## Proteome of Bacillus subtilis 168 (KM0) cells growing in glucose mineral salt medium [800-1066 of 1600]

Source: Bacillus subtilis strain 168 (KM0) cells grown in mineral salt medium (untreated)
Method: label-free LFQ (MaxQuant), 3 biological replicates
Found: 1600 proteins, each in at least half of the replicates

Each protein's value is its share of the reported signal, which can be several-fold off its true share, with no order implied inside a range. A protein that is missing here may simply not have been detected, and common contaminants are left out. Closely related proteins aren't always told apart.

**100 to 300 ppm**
symbol,protein name
aroD,3-dehydroquinate dehydratase
aroE,Shikimate dehydrogenase (NADP(+))
cinA,Putative competence-damage inducible protein
fbp,"Fructose-1,6-bisphosphatase class 3"
flgL,Flagellar hook-associated protein 3
fliT,Flagellar protein FliT
ftsX,Cell division protein FtsX
gcvPA,Probable glycine dehydrogenase (decarboxylating) subunit 1
katE,Catalase-2
mgsA,Methylglyoxal synthase
mnmA,tRNA-specific 2-thiouridylase MnmA
noc,Nucleoid occlusion protein
ptsA,Phosphotransferase enzyme IIA component PtsA
rsmH,Ribosomal RNA small subunit methyltransferase H
tcdA,tRNA threonylcarbamoyladenosine dehydratase
thiF,Sulfur carrier protein ThiS adenylyltransferase
thiO,Glycine oxidase
yceG,Uncharacterized protein YceG
ydbJ,Uncharacterized ABC transporter ATP-binding protein YdbJ
yeeI,Probable transcriptional regulatory protein YeeI
yfmM,Uncharacterized ABC transporter ATP-binding protein YfmM
ylaL,Uncharacterized protein YlaL
ylmE,Pyridoxal phosphate homeostasis protein
yugK,Probable NADH-dependent butanol dehydrogenase 2

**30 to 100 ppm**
gene,description
appC,Oligopeptide transport system permease protein AppC
appD,Oligopeptide transport ATP-binding protein AppD
aroK,Shikimate kinase
atpB,ATP synthase subunit a
bdbA,SPbeta prophage-derived disulfide bond formation protein A
bioF,8-amino-7-oxononanoate synthase 2
bmrA,Multidrug resistance ABC transporter ATP-binding/permease protein BmrA
bshB2,Probable N-acetyl-alpha-D-glucosaminyl L-malate deacetylase 2
cdd,Cytidine deaminase
cggR,Central glycolytic genes regulator
cgoX,Coproporphyrinogen III oxidase
cheC,CheY-P phosphatase CheC
comA,Transcriptional regulatory protein ComA
comEB,ComE operon protein 2
cpfC,Coproporphyrin III ferrochelatase
csbB,Putative glycosyltransferase CsbB
cspC,Cold shock protein CspC
cspR,Putative tRNA (cytidine(34)-2'-O)-methyltransferase
cwlO,Peptidoglycan DL-endopeptidase CwlO
cymR,HTH-type transcriptional regulator CymR
dagK,Diacylglycerol kinase
darA,Cyclic di-AMP receptor A
dbpA,ATP-dependent RNA helicase DbpA
dck,Deoxyadenosine/deoxycytidine kinase
degV,Protein DegV
dnaI,Replicative helicase loader DnaI
dnaX,DNA polymerase III subunit tau
dppA,D-aminopeptidase
dus2,Probable tRNA-dihydrouridine synthase 2
dynA,Dynamin-like protein A
ecsA,ABC-type transporter ATP-binding protein EcsA
efeB,Deferrochelatase
engB,Probable GTP-binding protein EngB
flhA,Flagellar biosynthesis protein FlhA
flhF,Flagellar biosynthesis protein FlhF
fliI,Flagellum-specific ATP synthase
fliW,Flagellar assembly factor FliW
frlD,Fructosamine kinase FrlD
fruK,1-phosphofructokinase
galK,Galactokinase
galM,Aldose 1-epimerase
gamA,Glucosamine-6-phosphate deaminase 2
gamP,PTS system glucosamine-specific EIICBA component
gapB,Glyceraldehyde-3-phosphate dehydrogenase 2
gcvH,Glycine cleavage system H protein
glcK,Glucokinase
gltC,Transcriptional dual regulator GltC
glvA,Maltose-6'-phosphate glucosidase
gntK,Gluconokinase
hemC,Porphobilinogen deaminase
hepS,Heptaprenyl diphosphate synthase component 1
hpr,DNA-binding transcriptional repressor ScoC
htpX,Protease HtpX homolog
ispA,Farnesyl diphosphate synthase
ispE,4-diphosphocytidyl-2-C-methyl-D-erythritol kinase
ispH,4-hydroxy-3-methylbut-2-enyl diphosphate reductase
kbl,8-amino-7-oxononanoate synthase 1
khpB,RNA-binding protein KhpB
lgt,Phosphatidylglycerol--prolipoprotein diacylglyceryl transferase
lutP,L-lactate permease
lytD,Beta-N-acetylglucosaminidase
malR,Transcriptional regulatory protein MalR
map,Methionine aminopeptidase 1
mccB,Cystathionine gamma-lyase
mcsB,Protein-arginine kinase
menG,Demethylmenaquinone methyltransferase
mgtE,Magnesium transporter MgtE
mhqA,Putative ring-cleaving dioxygenase MhqA
minJ,Cell division topological determinant MinJ
mnaA,UDP-N-acetylglucosamine 2-epimerase
mntA,Manganese-binding lipoprotein MntA
moaE,Molybdopterin synthase catalytic subunit
mreC,Cell shape-determining protein MreC
mrgA,Metalloregulation DNA-binding stress protein
msrB,Peptide methionine sulfoxide reductase MsrB
mtrB,Transcription attenuation protein MtrB
nadR,Transcription repressor NadR
nagA,N-acetylglucosamine-6-phosphate deacetylase
nagP,PTS system N-acetylglucosamine-specific EIICB component
namA,NADPH dehydrogenase
nap,Uncharacterized carboxylesterase nap
nfrA1,FMN reductase (NADPH)
nin,DNA-entry nuclease inhibitor
nrdR,Transcriptional repressor NrdR
nusB,Transcription antitermination protein NusB
ohrB,Organic hydroperoxide resistance protein OhrB
opuAB,Glycine betaine transport system permease protein OpuAB
pabB,Aminodeoxychorismate synthase component 1
parC,DNA topoisomerase 4 subunit A
parE,DNA topoisomerase 4 subunit B
patB,Cystathionine beta-lyase PatB
pbpB,Penicillin-binding protein 2B
pbpH,Penicillin-binding protein H
pgdS,Gamma-DL-glutamyl hydrolase
pgpH,Cyclic-di-AMP phosphodiesterase PgpH
phoR,Alkaline phosphatase synthesis sensor protein PhoR
pncA,Uncharacterized isochorismatase family protein PncA
polC,DNA polymerase III PolC-type
ppaX,Pyrophosphatase PpaX
prmA,Ribosomal protein L11 methyltransferase
proB,Glutamate 5-kinase 1
putP,High-affinity proline transporter PutP
pxpA,5-oxoprolinase subunit A
pyrB,Aspartate carbamoyltransferase catalytic subunit
pyrP,Uracil permease
queC,7-cyano-7-deazaguanine synthase
queF,NADPH-dependent 7-cyano-7-deazaguanine reductase
rapG,Regulatory protein RapG
rapK,Regulatory protein RapK
rbfA,Ribosome-binding factor A
rbsA,Ribose import ATP-binding protein RbsA
rbsD,D-ribose pyranase
rbsK,Ribokinase
recN,DNA repair protein RecN
remA,Extracellular matrix regulatory protein A
rimM,Ribosome maturation factor RimM
rlbA,Probable ribosome maturation protein RlbA
rlmN,Probable dual-specificity RNA methyltransferase RlmN
rluB,Ribosomal large subunit pseudouridine synthase B
rph,Rifampicin phosphotransferase
rpmE2,Large ribosomal subunit protein bL31B
rpmGA,Large ribosomal subunit protein bL33A
rpoY,DNA-directed RNA polymerase subunit epsilon
rqcH,Rqc2 homolog RqcH
rsbRC,RsbT co-antagonist protein RsbRC
rsmA,Ribosomal RNA small subunit methyltransferase A
rsmG,Ribosomal RNA small subunit methyltransferase G
sigH,RNA polymerase sigma-H factor
sipS,Signal peptidase I S
sipT,Signal peptidase I T
skfG,Uncharacterized protein SkfG
soj,Sporulation initiation inhibitor protein Soj
speH,S-adenosylmethionine decarboxylase proenzyme
sufA,Uncharacterized protein SufA
tagH,Teichoic acids export ATP-binding protein TagH
tagV,Polyisoprenyl-teichoic acid--peptidoglycan teichoic acid transferase TagV
tasA,Major biofilm matrix component
thiE,Thiamine-phosphate synthase
thyA2,Thymidylate synthase 2
tlpA,Methyl-accepting chemotaxis protein TlpA
trhP1,tRNA hydroxylation protein P1
trmB,tRNA (guanine-N(7)-)-methyltransferase
tsaE,tRNA threonylcarbamoyladenosine biosynthesis protein TsaE
ureA,Urease subunit gamma
uvrB,UvrABC system protein B
walK,Sensor histidine kinase WalK
whiA,Probable cell division protein WhiA
yabD,Uncharacterized metal-dependent hydrolase YabD
yabN,Uncharacterized protein YabN
yacD,Putative peptidyl-prolyl cis-trans isomerase YacD
ybeY,Endoribonuclease YbeY
ycdA,Uncharacterized lipoprotein YcdA
ycnE,Putative monooxygenase YcnE
yczJ,Uncharacterized protein YczJ
ydaF,Putative ribosomal N-acetyltransferase YdaF
ydaG,General stress protein 26
ydaP,Putative thiamine pyrophosphate-containing protein YdaP
ydiO,Type II methyltransferase M1.BsuMI
ydjG,Uncharacterized protein YdjG
ydjH,UPF0603 protein YdjH
ydjP,AB hydrolase superfamily protein YdjP
yeaA,Uncharacterized protein YeaA
yeeB,Putative ATP-dependent helicase YeeB
yezG,Immunity protein YezG
yfhM,AB hydrolase superfamily protein YfhM
yfiT,Putative metal-dependent hydrolase YfiT
yfjO,Uncharacterized RNA methyltransferase YfjO
yfmJ,Putative NADP-dependent oxidoreductase YfmJ
ygxA,Uncharacterized protein YgxA
yhaQ,Uncharacterized ABC transporter ATP-binding protein YhaQ
yhcH,Uncharacterized ABC transporter ATP-binding protein YhcH
yhdP,UPF0053 protein YhdP
yhfP,Putative quinone oxidoreductase YhfP
yhfS,Putative acetyl-CoA C-acetyltransferase YhfS
yhfT,Uncharacterized acyl--CoA ligase YhfT
yhgE,Uncharacterized protein YhgE
yitU,5-amino-6-(5-phospho-D-ribitylamino)uracil phosphatase YitU
yjcQ,Uncharacterized protein YjcQ
ykhA,Uncharacterized acyl-CoA thioester hydrolase YkhA
yknY,Uncharacterized ABC transporter ATP-binding protein YknY
ykoD,Putative HMP/thiamine import ATP-binding protein YkoD
ykpB,Uncharacterized oxidoreductase YkpB
ykuI,Uncharacterized EAL-domain containing protein YkuI
ykuR,N-acetyldiaminopimelate deacetylase
ykuU,Putative peroxiredoxin YkuU
ylbL,Uncharacterized protein YlbL
ylbN,Uncharacterized protein YlbN
ylbP,Uncharacterized N-acetyltransferase YlbP
yloU,Uncharacterized protein YloU
ylyB,Uncharacterized RNA pseudouridine synthase YlyB
ymdB,"2',3'-cyclic-nucleotide 2'-phosphodiesterase"
yoaB,Putative transporter YoaB
yobI,Uncharacterized membrane protein YobI
yocD,Putative carboxypeptidase YocD
yodB,HTH-type transcriptional regulator YodB
yokD,SPbeta prophage-derived aminoglycoside N(3')-acetyltransferase-like protein YokD
yokE,SPbeta prophage-derived uncharacterized protein YokE
yokF,SPbeta prophage-derived endonuclease YokF
yomK,SPbeta prophage-derived uncharacterized protein YomK
yopJ,SPbeta prophage-derived uncharacterized protein YopJ
yphF,Uncharacterized protein YphF
ypiA,TPR repeat-containing protein YpiA
ypoP,Uncharacterized HTH-type transcriptional regulator YpoP
ypsC,Putative RNA methyltransferase YpsC
yqcF,Immunity protein YqcF
yqeG,Probable phosphatase YqeG
yqgX,Probable metallo-hydrolase YqgX
yqjY,Uncharacterized protein YqjY
yqzC,Uncharacterized protein YqzC
yrbF,Sec translocon accessory complex subunit YrbF
yrdA,Uncharacterized protein YrdA
ytbQ,Uncharacterized protein YtbQ
ytfP,Uncharacterized protein YtfP
ytnA,Uncharacterized amino acid permease YtnA
ytoQ,Uncharacterized protein YtoQ
ytpP,Thioredoxin-like protein YtpP
ytpQ,UPF0354 protein YtpQ
ytrE,ABC transporter ATP-binding protein YtrE
ytrF,ABC transporter permease YtrF
ytwF,Putative sulfurtransferase YtwF
yuiF,Putative amino acid transporter YuiF
yukJ,Uncharacterized protein YukJ
yusI,Uncharacterized protein YusI
yusV,Probable siderophore transport system ATP-binding protein YusV
yvbH,Uncharacterized protein YvbH
yvbK,Uncharacterized N-acetyltransferase YvbK
yvdT,Uncharacterized HTH-type transcriptional regulator YvdT
yvrH,Transcriptional regulatory protein YvrH
yvyC,Uncharacterized protein YvyC
yvyF,Uncharacterized protein YvyF
ywdI,Uncharacterized protein YwdI
ywjA,Uncharacterized ABC transporter ATP-binding protein YwjA
ywlE,Protein-arginine-phosphatase
ywlG,UPF0340 protein YwlG
ywnB,Uncharacterized protein YwnB
ywnH,Putative phosphinothricin acetyltransferase YwnH
yxbD,Uncharacterized protein YxbD
yxjI,Uncharacterized protein YxjI
yxxD,Immunity protein YxxD
yycC,Uncharacterized protein YycC
yydI,Probable peptide export ATP-binding protein YydI
znuA,High-affinity zinc uptake system protein ZnuA
zur,Zinc-specific metallo-regulatory protein